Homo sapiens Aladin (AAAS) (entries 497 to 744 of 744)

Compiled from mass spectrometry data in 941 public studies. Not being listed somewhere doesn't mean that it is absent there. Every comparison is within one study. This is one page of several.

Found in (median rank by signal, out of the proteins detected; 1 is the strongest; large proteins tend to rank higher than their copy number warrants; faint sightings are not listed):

* fibroblasts (Homo sapiens with Human betaherpesvirus 5); no. 3600 of 6900 (1 study)
* NCI-H929 cells; no. 4000 of 8500 (1 study)
* mesangial cells; no. 3600 of 6800 (1 study)
* fibroblasts (Homo sapiens with Murine respirovirus); no. 3800 of 7300 (1 study)
* JJN-3 cells; no. 4100 of 8400 (1 study)
* luminal progenitor cells; no. 3400 of 5800 (1 study)
* left ventricle; no. 3500 of 6200 (3 studies, 960 to 5000)
* bile duct; no. 3000 of 4600 (1 study)
* articular chondrocytes; no. 3800 of 7200 (1 study)
* CD34+ hematopoietic stem/progenitor cells; no. 3700 of 7000 (1 study)
* transplanted colon organoids; no. 3100 of 4700 (1 study)
* GP2d cells; no. 3500 of 6200 (1 study)
* blood neutrophils; no. 2900 of 4300 (3 studies, 2100 to 3100)
* pancreas; no. 3300 of 5400 (2 studies, 2800 to 3800)
* myotubes; no. 3100 of 4800 (1 study)
* RCC4 cells; no. 3600 of 6300 (1 study)
* giant cell tumor of bone cells; no. 3800 of 7000 (1 study)
* pancreatic islets; no. 3800 of 6900 (1 study)
* lung tumor; no. 3400 of 5700 (4 studies, 2500 to 4500)
* SCC13 cells; no. 3000 of 4400 (1 study)
* osteosarcoma cells; no. 3900 of 7100 (1 study)
* kidney tubular epithelial cells; no. 4500 of 9200 (1 study)
* ERα-CALUX cells; no. 3200 of 4700 (1 study)
* kidney tubulointerstitium; no. 3900 of 6800 (1 study)
* MD55A3 cells; no. 4100 of 7700 (1 study)
* iPSC-derived myoblasts; no. 3600 of 5700 (1 study)
* colorectal cancer organoids; no. 3800 of 6300 (2 studies, 3500 to 4000)
* coronary artery endothelial cells; no. 3300 of 4800 (1 study)
* neutrophils; no. 3400 of 5000 (1 study)
* HFFF-TERT fibroblasts (Homo sapiens with Human betaherpesvirus 5); no. 4100 of 7000 (2 studies, 3700 to 4500)
* valve interstitial cells; no. 4300 of 7600 (1 study)
* microglia; no. 4200 of 7200 (1 study)
* vertebra; no. 3800 of 5700 (1 study)
* RC-K8 cells; no. 4400 of 7800 (1 study)
* bone marrow mesenchymal stem cells; no. 4200 of 7100 (1 study)
* EBC-1 cells; no. 4200 of 7100 (1 study)
* GSC456 glioblastoma stem cells; no. 4200 of 7000 (1 study)
* intestinal organoid monolayers (Homo sapiens with microbial community); no. 4000 of 6300 (1 study)
* testis; no. 3900 of 5700 (1 study)
* MCF7 and T47D cells; no. 4500 of 7400 (1 study)
* peripheral blood mononuclear cells; no. 4000 of 5900 (3 studies, 2200 to 4300)
* differentiated neural progenitor cells; no. 4100 of 5900 (1 study)
* mesenchymal stem cells; no. 4300 of 6300 (3 studies, 1200 to 4300)
* brain; no. 4400 of 6300 (1 study)
* HFFF2 cells (Homo sapiens with Human betaherpesvirus 5); no. 4600 of 6800 (1 study)
* retinal pigment epithelium; no. 4800 of 7100 (1 study)
* iPSC-derived astrocytes (Homo sapiens with JC polyomavirus); no. 5000 of 7600 (1 study)
* foreskin fibroblasts; no. 4900 of 7200 (1 study)
* osteoblasts; no. 4900 of 7100 (1 study)
* pancreatic neuroendocrine neoplasm; no. 4900 of 7000 (1 study)
* pancreatic tumor; no. 5400 of 8200 (2 studies, 4900 to 5900)

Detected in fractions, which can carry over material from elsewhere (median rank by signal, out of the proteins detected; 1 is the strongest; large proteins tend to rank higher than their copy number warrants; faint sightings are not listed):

* HEK293T cells, REEP5-positive ER membrane vesicles; no. 140 of 3700 (1 study)
* virions (Zaire ebolavirus with Homo sapiens); no. 250 of 3300 (1 study)
* SUM159PT cells, lipid droplets; no. 140 of 620 (1 study)
* SHEP21N cells, membranes; no. 420 of 3200 (1 study)
* metastatic melanoma tissue, extracellular vesicles; no. 590 of 6000 (1 study)
* HEK293F cells, nucleus; no. 550 of 5100 (1 study)
* HCT116 cells, nucleus; no. 470 of 3500 (3 studies, 470 to 1000)
* HEK293 cells, chromatin; no. 550 of 4500 (1 study)
* PNT2 cells, membranes; no. 480 of 3000 (1 study)
* RPE1 cells, chromatin; no. 600 of 4600 (1 study)
* HEK293T cells, microsomes; no. 760 of 6400 (1 study)
* HEK293T cells, lysosomes; no. 550 of 2700 (1 study)
* HEK293 cells, mitochondria; no. 790 of 5600 (4 studies, 290 to 1400)
* H1299 cells, nuclear inclusions; no. 610 of 3300 (1 study)
* IMR-5 cells, plasma membrane; no. 740 of 4500 (1 study)
* HEK293 cells, polysome fractions 9-10; no. 600 of 2900 (1 study)
* foreskin fibroblasts, nucleus; no. 770 of 4500 (1 study)
* NCCIT cells, membranes; no. 680 of 3400 (1 study)
* SK-N-AS cells, plasma membrane; no. 800 of 4400 (1 study)
* HEK293 cells, Sarkosyl-soluble fraction; no. 710 of 3300 (1 study)
* lung adenocarcinoma cell lines, membranes; no. 590 of 2200 (1 study)
* glioblastoma cells, mitochondria-associated membranes; no. 1100 of 7500 (1 study)
* K562 cells, mitochondria; no. 780 of 3100 (1 study)
* U2OS cells, chromatin; no. 930 of 4400 (2 studies, 510 to 1300)
* iPSC-derived cardiac fibroblast matrix, decellularized extracellular matrix; no. 1100 of 5700 (1 study)
* T128 cells, cell surface; no. 790 of 2800 (1 study)
* IMR-90 cells, insoluble fraction; no. 1300 of 7300 (1 study)
* rhabdomyosarcoma cells, membranes; no. 1000 of 4500 (1 study)
* KBM-7 cells, chromatin; no. 940 of 3200 (1 study)
* Kelly cells, plasma membrane; no. 980 of 3400 (1 study)
* neuroblastoma xenograft, plasma membrane; no. 1200 of 4500 (1 study)
* naive pluripotent stem cells, chromatin; no. 1400 of 5600 (1 study)
* PC-3 cells, membranes; no. 1300 of 4600 (1 study)
* MDA-MB-231 cells, nucleus; no. 1300 of 4600 (1 study)
* HEK293 cells, soluble fraction; no. 1300 of 4300 (1 study)
* LAPC-4 cells, extracellular vesicles; no. 1500 of 5600 (1 study)
* HEK293F cells, cytoplasm; no. 1600 of 5700 (1 study)

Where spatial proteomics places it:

* endoplasmic reticulum (UniProt gives nucleus and nuclear pore complex); HEK293 cells, THP-1 cells

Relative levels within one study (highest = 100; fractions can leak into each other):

* induced pluripotent stem cells 100, embryoid bodies 85, foreskin fibroblasts 44
* induced pluripotent stem cells 100, HT-29 cells 79, RKO cells 49
* embryonic stem cells 100, embryoid bodies 82, foreskin fibroblasts 56
* RS4;11 cells cell surface 100, BEL-1 cells cell surface 90, KOPN-8 cells cell surface 63, EBV B lymphoblastoid cells cell surface 30, down to SUP-B15 cells cell surface 14
* HL-60 cells 100, THP-1 cells 64, ML-2 cells 63, HEL92.1.7 cells 58, down to Mono-Mac-6 cells 29
* RPMI-7951 cells 100, A375 cells 90, SH-4 cells 68, G-361 cells 64, down to SK-MEL-1 cells 47
* KYSE-270 cells 100, SU.86.86 cells 97, COR-L24 cells 37, TT cells 31
* embryonic stem cells 100, 2102Ep cells 81
* induced pluripotent stem cells 100, iPSC-derived endothelial cells 23, HUVEC 19
* PLC/PRF/5 cells 100, HuH-1 cells 89, HLE cells 85, HuH-6 cells 80, down to SNU-387 cells 41
* LPS141 cells 100, SK-MEL-147 cells 85, K562 cells 80, Jurkat cells 75, down to MCF7 cells 46
* Panc 10.05 cells 100, HPAC cells 94, MIA PaCa-2 cells 75, AsPC-1 cells 74, down to PANC-1 cells 56
* PLC/PRF/5 cells 100, HuH-1 cells 90, HLE cells 86, Huh-6 cells 80, down to SNU-387 cells 41
* fractions of neural stem cells: nucleus 100, whole 43, cytosol 20
* MCF10A cells 100, BT-549 cells 69, MDA-MB-231 cells 43
* fractions of HEK293T cells: REEP5-positive ER membrane vesicles 100, microsomes 12, whole 5
* fractions of HEK293T cells: SEC61b-positive ER membrane vesicles 100, microsomes 21, whole 9
* fractions of MDA-MB-231 cells: motile vesicles 100, blebbisomes 79, large extracellular vesicles 34, small extracellular vesicles 12

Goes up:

* human 22Rv1 prostate cancer cells vs human RWPE-1 benign prostate epithelial cells; 22Rv1 prostate cancer cells vs benign RWPE-1 cells, both in MEM: 1.5× (n=3)
* human BeWo b30 placental choriocarcinoma cells; lavender essential oil (30 ug/ml, 48 h) vs DMSO: quantified only in Lavender oil (n=4)
* surgically resected breast tissue from patients with triple-negative breast cancer; triple-negative breast tumor vs matched adjacent non-tumor tissue: 1.8× (n=9)
* brain microvessels isolated from post-mortem human cortex; development group (neonates and infants) vs children and adults: 2.2× (n=10)
* extracellular vesicles isolated from the interstitium of human colon tissue; colon tumour vs non-tumour mucosa: 3.1× (n=10)
* human induced pluripotent stem cells 201B7 vs human dermal fibroblasts HDF1388 in culture; iPSC 201B7 vs parental dermal fibroblasts: 3.7× (n=3)
* human LNCaP prostate cancer cells vs human RWPE-1 benign prostate epithelial cells; LNCaP prostate cancer cells vs benign RWPE-1 cells, both in MEM: 1.5× (n=3)
* monocyte-derived myeloid cells from healthy human blood donors; CAF-induced MDSC vs immature dendritic cells: quantified only in CAF-induced MDSC (n=3)
* human ReNcell neural stem cells differentiated into neurons; day 18 vs day 0 of neuronal induction, 3D culture: 1.5× (n=2)
* human SH-SY5Y neuroblastoma cells; retinoic acid (7 days) vs vehicle: 1.7× (n=3)
* human THP-1 leukemia cells; ERAP1 inhibitor compound 3 (10 µM, 6 days) vs DMSO control: 1.6× (n=3)
* PMA-differentiated human THP-1 macrophages; MVA infection (12 h) vs mock-infected (12 h): 1.6× (n=2)
* PMA-differentiated human THP-1 macrophages; MVA infection with cytosine arabinoside (12 h) vs mock-infected (12 h): 1.5× (n=2)

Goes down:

* human A549 lung adenocarcinoma cells; bleomycin (60 ug/mL, 72 h) vs DMSO control: 1.5× (n=5)
* human ASC/TERT1 adipose-derived mesenchymal stem cells carrying a control shRNA vector; osteogenic induction for 14 days vs growth medium (day 0), control shRNA cells: 1.5× (n=3)
* chromatin fraction of human BLaER1 cells; 24 h after induction vs uninduced, both DMSO vehicle: 2.3× (n=3)
* engineered cardiac microtissues from human embryonic stem cell-derived cardiomyocytes and fibroblasts; hESC-macrophage engraftment vs no macrophages, day 3: 2.5× (n=7)
* human cerebral organoids derived from stem cells; day 43 vs day 0 of differentiation: 1.4× (n=4)
* human cerebral organoids derived from stem cells; day 70 vs day 0 of differentiation: 1.5× (n=4)
* human cerebral organoids derived from stem cells; day 120 vs day 0 of differentiation: 1.5× (n=4)
* 10-week cortical organoids differentiated from human induced pluripotent stem cells vs human induced pluripotent stem cells (UCLiOO017-A-1 line); cortical organoids (IDMA medium) vs undifferentiated iPSCs: 2.1× (n=3)
* 10-week cortical organoids differentiated from human induced pluripotent stem cells vs human induced pluripotent stem cells (UCLiOO017-A-1 line); cortical organoids (BrainPhys medium) vs undifferentiated iPSCs: 1.5× (n=3)
* human neural stem cells differentiated in culture for 14 days vs human neural stem cells in culture; 14 days of differentiation (PBS) vs undifferentiated: 1.5× (n=3)
* embryoid bodies differentiated from human HS980 embryonic stem cells vs human HS980 embryonic stem cells; embryoid body differentiation vs undifferentiated stem cells: 1.3× (n=3)
* human GSC456 glioblastoma stem cells; YRDC knockdown vs control knockdown, both in high threonine medium: 1.5× (n=4)
* human HCC827 lung adenocarcinoma cells; gefitinib-resistant HCC827/GR vs parental HCC827: 1.9× (n=3)
* human HCT116 cells; indisulam (24 h) vs DMSO: 1.6× (n=6)
* human HEK293T cells; chronic heat stress 39 °C for 4 days vs 37 °C, Hsp90α knockout: 1.5× (n=3)
* human HT-29 colorectal adenocarcinoma cells; 25 µM mitragynine (24 h) vs DMSO vehicle: 1.7× (n=5)
* human hTERT RPE-1 retinal pigment epithelial cells; ionizing radiation-induced senescence vs proliferating cells: 3.1× (n=4)
* proliferative early-passage human IMR90 lung fibroblasts; Inflachromene (5 days) vs untreated: 1.8× (n=3)
* proliferative early-passage human IMR90 lung fibroblasts; DMAG-17 (3 days) vs untreated: 1.7× (n=3)
* proliferative early-passage human IMR90 lung fibroblasts; serum starvation (0.01% FBS, 1 day) vs complete medium: 1.7× (n=3)
* induced hepatocytes differentiated from human iPSCs in culture vs human induced pluripotent stem cells; induced hepatocytes vs iPSCs, both control: 2.1× (n=5)
* human hiPSC-derived Ngn2-induced neurons vs human hiPSCs; Ngn2-induced neurons (18 days) vs hiPSCs: 1.9× (n=2)
* H9 human embryonic stem cells differentiating into induced neurons by NGN2 induction; day 1 vs day 0 of neuronal differentiation: 1.4× (n=2)
* H9 human embryonic stem cells differentiating into induced neurons by NGN2 induction; day 2 vs day 0 of neuronal differentiation: 1.5× (n=2)
* H9 human embryonic stem cells differentiating into induced neurons by NGN2 induction; day 4 vs day 0 of neuronal differentiation: 2.2× (n=2)
* H9 human embryonic stem cells differentiating into induced neurons by NGN2 induction; day 6 vs day 0 of neuronal differentiation: 2.5× (n=2); this study has 3 more such comparisons
* human iPSC-derived NGN2-induced glial-free excitatory neurons (igNeurons) differentiated from iPSCs; 9 days of differentiation vs undifferentiated iPSCs: 4× (n=3)
* human iPSC-derived NGN2-induced glial-free excitatory neurons (igNeurons) differentiated from iPSCs; day 40 neurons vs undifferentiated iPSCs: 9.4× (n=3)
* human iPSC-derived cells carrying doxycycline-inducible NGN2, cultured feeder-free; day 7 of neuronal induction vs undifferentiated iPSCs: 2.6× (n=3)
* human iPSC-derived cells carrying doxycycline-inducible NGN2, cultured feeder-free; day 14 of neuronal induction vs undifferentiated iPSCs: 2.6× (n=3)
* human iPSC-derived cardiomyocytes; day 60 vs day 5 of maturation, wild type: 3.2× (n=3)
* human iPSC-derived cardiomyocytes; day 60 vs day 5 of maturation, cTnC D65A mutant: 3.3× (n=3)
* human iPSC-derived endothelial cells vs human induced pluripotent stem cells; iPSC-derived endothelial cells (day 21) vs undifferentiated iPSCs: 3.6× (n=3)
* human induced pluripotent stem cells differentiated into keratinocytes in culture; day 17 of differentiation vs day 0: 1.5× (n=5)
* human KOLF2.1J iPSCs differentiated into neurons in culture; day 7 of neuronal differentiation vs undifferentiated iPSCs: 2.4× (n=5)
* human KOLF2.1J iPSCs differentiated into neurons in culture; day 10 of neuronal differentiation vs undifferentiated iPSCs: 3.5× (n=5)
* human KOLF2.1J iPSCs differentiated into neurons in culture; day 14 of neuronal differentiation vs undifferentiated iPSCs: 3.8× (n=5)
* human KOLF2.1J iPSCs differentiated into neurons in culture; day 21 of neuronal differentiation vs undifferentiated iPSCs: 3.7× (n=5)
* human KOLF2.1J iPSCs differentiated into neurons in culture; day 28 of neuronal differentiation vs undifferentiated iPSCs: 5.6× (n=5)
* human Ff-I01 iPSCs differentiated into hepatocyte-like cells in 2D culture; day 9 of differentiation vs day 0 iPSCs: 1.4× (n=3)
* human Ff-I01 iPSCs differentiated into hepatocyte-like cells in 2D culture; day 11 of differentiation vs day 0 iPSCs: 1.5× (n=3)
* human Ff-I01 iPSCs differentiated into hepatocyte-like cells in 2D culture; day 13 of differentiation vs day 0 iPSCs: 1.9× (n=3)
* human Ff-I01 iPSCs differentiated into hepatocyte-like cells in 2D culture; day 17 of differentiation vs day 0 iPSCs: 2.2× (n=2)
* human Ff-I01 iPSCs differentiated into hepatocyte-like cells in 2D culture; day 21 of differentiation vs day 0 iPSCs: 2.4× (n=3)
* human jejunal enteroids derived from adult stem cells; apical-out suspension culture vs Matrigel culture, both in differentiation medium for 6 days: 1.9× (n=4)
* human K562 cells with SNORD98 gene inactivated; PMA vs untreated, in SNORD98-inactivated cells: 1.5× (n=4)
* human K562 cells with SNORD91A gene inactivated; PMA vs untreated, in SNORD91A-inactivated cells: 1.5× (n=4)
* immortalized human KM155C25 skeletal muscle satellite cells; differentiation day 3 (72 h) vs proliferating myoblasts (day -1): 1.4× (n=3)
* immortalized human KM155C25 skeletal muscle satellite cells; differentiation day 4 (96 h) vs proliferating myoblasts (day -1): 1.4× (n=3)
* human LNCaP cells grown in charcoal-stripped serum medium; 10 nM R1881 vs ethanol vehicle: 1.7× (n=3)
* human LUHMES cells differentiated towards neurons in culture; day 15 of differentiation vs day 0, wild type: 2.2× (n=3)
* membrane proteins from human lung adenocarcinoma cell lines; CL1-5 cell line vs CL1-0 cell line: 1.5× (n=3)
* human MDA-MB-231 breast cancer cells; palbociclib (7 days) vs DMSO, in serum-containing medium: 1.5× (n=2)
* human MDA-MB-231 breast cancer cells; palbociclib (7 days) vs DMSO, serum-free medium for the last 24 h: 1.4× (n=3)
* human MDA-MB-231 breast cancer cells vs human MCF-10A breast epithelial cells; MDA-MB-231 triple-negative breast cancer cells vs non-tumorigenic MCF-10A cells: 2.3× (n=9)
* human MHH-ES-1 Ewing sarcoma cells with doxycycline-inducible EWSR1-FLI1 shRNA; doxycycline-induced EWSR1-FLI1 knockdown vs untreated: 1.6× (n=3)
* primary human myotubes differentiated in culture from skeletal muscle myoblasts in serum-free medium; day 10 vs day 1 of differentiation, without IGF1: 1.7× (n=4)
* primary human myotubes differentiated in culture from skeletal muscle myoblasts in serum-free medium; day 10 vs day 1 of differentiation, with IGF1: 1.7× (n=4)
* human high-grade serous ovarian cancer cells; MEK inhibitor (72 h) vs DMSO: 1.5× (n=3)
* human PANC-1 pancreatic cancer cells; PRLX-93936 (500 nM, 6 h) vs DMSO: 2.6× (n=2)
* human PANC-1 pancreatic cancer cells; PRLX-93936 (500 nM, 10 h) vs DMSO: 2.2× (n=3)
* human ReNcell neural stem cells differentiated into neurons; day 8 vs day 0 of neuronal induction, 2D culture: 1.5× (n=2)
* human ReNcell neural stem cells differentiated into neurons; day 18 vs day 0 of neuronal induction, 2D culture: 1.6× (n=2)
* human SUM159 breast cancer cells; MZ1-resistant vs parental: 1.8× (n=4)
* human WI-38 fibroblast cells; aging vs control: 2×

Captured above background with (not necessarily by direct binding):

* RIME pull-downs from human 42D enzalutamide-resistant prostate cancer cells; ARNTL pull-down vs IgG, enzalutamide-resistant 42D cells: 4.9× (n=4)
* neutravidin pull-downs of clicked probe-labeled proteins from human epithelial cancer cells; x-alk-IAA probe with UV vs without UV: quantified only in x-alk-IAA UV (n=4)
* BioID streptavidin pull-downs of BirA*-GR from human Flp-In T-REx 293 cells vs streptavidin pull-downs of BirA* control from human Flp-In T-REx 293 cells; BirA*-GR pull-down vs BirA* alone, both vehicle-treated: quantified only in GR vehicle (n=2)
* immunoprecipitates from DSP-crosslinked human HCT116 cells; anti-Protrudin immunoprecipitation vs no-antibody control: 3.1× (n=3)
* anti-GFP pull-downs from human HCT116 cells; TSR1-GFP pull-down vs untagged control: 7.2× (n=3)
* GFP-Trap pull-downs from doxycycline-induced human Flp-In T-REx 293 cells; GFP-FIP200 pull-down vs GFP alone, EBSS starvation for 2 h: 2.3× (n=3)
* anti-Strep pull-downs from human HEK293 Flp-In T-REx cells inducibly expressing SH-tagged bait; SH-SZT2 pull-down (starved) vs SH-GFP pull-down: 11× (n=6)
* anti-FLAG pull-downs from human Flp-In T-REx HEK293 cells inducibly expressing V5-FLAG-tagged GCase or empty vector; E326K GCase pull-down vs empty vector control: 3.7× (n=2)
* anti-FLAG pull-downs from human Flp-In T-REx HEK293 cells inducibly expressing V5-FLAG-tagged GCase or empty vector; L444P GCase pull-down vs empty vector control: 3.5× (n=2)
* human HEK293T cells, nucleus proximity-labeling samples; BmTyr with Cu labeling vs untransfected: quantified only in BmTyr Cu (n=3)
* Halo-tag affinity purifications from transiently transfected human 293T cells; Halo-SAP25 del110-119 pull-down vs Halo alone: 17× (n=3)
* Halo-tag affinity purifications from transiently transfected human 293T cells; Halo-SAP25 del21-40 pull-down vs Halo alone: 11× (n=3)
* Strep affinity pull-downs from human HEK293T cells; TwinStrep-AMPK alpha1 pull-down vs vector control pull-down: 14× (n=3)
* anti-FLAG pull-downs from human HEK293T cells; FLAG-Nup50 (aa 1-120) pull-down vs empty vector: quantified only in FLAG-Nup50 1-120 (n=3)
* Strep-Tactin pull-downs from human HEK293T whole cell extract; Strep-tagged ubiquitin pull-down vs empty beads: quantified only in Ub wild type (n=3)
* anti-GFP pull-downs from human HEK293T cells transiently expressing GFP-fusion proteins; GFP-TRIB3 N-terminal deletion pull-down vs GFP alone: 8.7× (n=3)
* streptavidin pull-downs of biotinylated proteins from human HEK-293T cells transduced with lentiviral constructs; TurboID::SQSTM1 pull-down vs TurboID alone: 2.9× (n=4)
* anti-FLAG pull-downs from human HEK293T cells co-expressing PLD3 and FICD; PLD3-FLAG pull-down vs untagged PLD3 control: 15× (n=3)
* anti-FLAG pull-downs from mitochondria of human HEK293T cells; TOMM22-FLAG pull-down vs empty vector pull-down: 3.1× (n=4)
* anti-FLAG pull-downs from mitochondria of human HEK293T cells; TOMM22-FLAG pull-down vs empty vector pull-down, both after tBu-PhoX crosslinking: 5.7× (n=5)
* anti-HA pull-downs from human HT29 colorectal cancer cells with doxycycline-induced transgene; POU5F1B-HA pull-down vs GFP control: 4× (n=3)
* anti-TBX5 pull-downs from nuclear extracts of human iPSC-derived cardiac progenitors; anti-TBX5 pull-down vs control: quantified only in TBX5 (n=3)
* RIME pull-downs from human LNCaP prostate cancer cells; ARNTL pull-down vs IgG, cells in FBS: 2.7× (n=4)
* RIME pull-downs from human LNCaP prostate cancer cells; ARNTL pull-down vs IgG, cells treated with enzalutamide for 48 h: 2.6× (n=4)
* anti-GFP pull-downs from human MCF-7 cells overexpressing GFP-tagged proteins vs anti-GFP pull-downs from human MCF-7 cells overexpressing GFP; GFP-TSPN6 pull-down vs GFP alone: quantified only in GFP-TSPN6 (n=4)
* anti-FLAG pull-downs from human MDA-MB-231 cells; Flag-UBL3 pull-down vs Flag empty vector: 6.1× (n=3)
* anti-FLAG pull-downs from human MDA-MB-231 cells; Flag-UBL3 pull-down vs Flag-UBL3 C113/114A mutant pull-down: 6.3× (n=3)
* anti-IgG, anti-CXXC1 and anti-SETD1 immunoprecipitations from human multiple myeloma cells; CXXC1 pull-down vs IgG control: 3.5× (n=4)
* chromatin RIME pull-downs from human NALM6 B-cell acute lymphoblastic leukemia cells; anti-GR pull-down vs rabbit IgG pull-down, vehicle-treated cells: quantified only in GR vehicle (n=3)
* KMT2A-rearranged B-cell precursor acute lymphoblastic leukemia patient-derived xenograft cells isolated from spleens of NSG mice; surface biotinylation pull-down vs non-biotinylated control: quantified only in Biotinylated (n=11)
* biotin-neutravidin enrichments of photo-crosslinked, clicked proteins from human SJSA-1 osteosarcoma cells; probe PP-2 vs parent compound without probe: quantified only in probe (n=4)
* BioID proximity-labelled proteins from human T-REx HEK293 cells; Env BioID vs negative control: 6.1× (n=4)
* BioID proximity-labelled proteins from human T-REx HEK293 cells; NS2A BioID vs negative control: 12× (n=3)
* BioID proximity-labelled proteins from human T-REx HEK293 cells; NS2B BioID vs negative control: 9.5× (n=4)
* BioID proximity-labelled proteins from human T-REx HEK293 cells; NS4A BioID vs negative control: 19× (n=4); this study has 2 more such comparisons

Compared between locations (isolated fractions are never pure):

* Homo sapiens; embryonal carcinoma cells vs foreskin fibroblasts: quantified only in EC cells (n=3)
* cortical brain tissue of healthy adult humans; isolated cerebral vessels vs bulk cortical tissue: 7.8× higher (n=4)
* Homo sapiens cultured cells; nucleus vs cytoplasm in mock-infected cells: 6.2× higher (n=4)
* Homo sapiens; embryonic stem cells vs foreskin fibroblasts: quantified only in hESCs (n=3)
* Homo sapiens; fibroblasts vs iPSCs: 2.2× lower (n=3)
* Homo sapiens; foreskin fibroblasts vs H9 embryonic stem cells: 1.8× lower (n=3)
* Homo sapiens; foreskin fibroblasts vs HS980 embryonic stem cells: 1.7× lower (n=3)
* Homo sapiens foreskin fibroblasts; nuclear vs cytoplasmic fraction, mock-infected: 27× higher (n=3)
* Homo sapiens HEK293F cells; nuclear fraction vs cytoplasmic fraction: 4.3× higher (n=4)
* human HEK293T cells expressing cleavable epitope-tagged REEP5; microsomes vs cell lysate: 2.1× higher (n=3)
* human HEK293T cells expressing cleavable epitope-tagged SEC61b; microsomes vs cell lysate: 1.7× higher (n=3)
* Homo sapiens; HUVECs vs iPSCs: 4.7× lower (n=3)
* Homo sapiens; MCF-7 vs HEK293 cells: 1.9× lower (n=3)
* extracellular vesicles from human MDA-MB-231 breast cancer cells; MoVes vs small EVs: 8.2× higher (n=3)
* human neural stem cells; nucleus vs whole cell input: 2× higher (n=4)
* human neural stem cells; nucleus vs cytosol: 5× higher (n=4)
* Homo sapiens; stroma vs tumor epithelium: 2.1× higher (n=15)
* Homo sapiens; RKO cells vs iPSCs: 2.1× lower (n=3)
* Homo sapiens cell surface; RS4;11 B-ALL cells vs EBV B lymphoblastoid cells: 3.2× higher (n=3)
* Homo sapiens; SCC-25 cells vs HSC-6 cells: 2.4× lower (n=3)
* Homo sapiens; whole adipose tissue vs stromal vascular fraction: quantified only in Stromal vascular fraction (n=7)

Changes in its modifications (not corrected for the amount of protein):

* S33 phosphorylation (Q9NRG9): human MIA PaCa-2 cells; 10% serum (10 min) vs untreated: 11× lower (n=4)
* S495 phosphorylation (Q9NRG9): human OVCAR5 ovarian cancer cells; cisplatin for 24 h vs untreated, V5-CT45 cells: 2.3× lower (n=4)
* S495 phosphorylation (Q9NRG9): human retinal pigment epithelial cells; okadaic acid vs untreated: 1.4× lower (n=3)
* S495 phosphorylation (Q9NRG9): human SW-480 colorectal adenocarcinoma cells; LB-100 (4 µM, 12 h) vs untreated: 1.9× lower (n=4)
* S541 phosphorylation (Q9NRG9): human DLD-1 cells; 10% serum (10 min) vs untreated: 1.6× higher (n=4)
* S541 phosphorylation (Q9NRG9): human HepG2 cells; 10% serum (10 min) vs untreated: 2.4× higher (n=4)
* T57 phosphorylation (Q9NRG9): human SW-480 colorectal adenocarcinoma cells; LB-100 (4 µM, 12 h) vs untreated: 2.4× higher (n=4)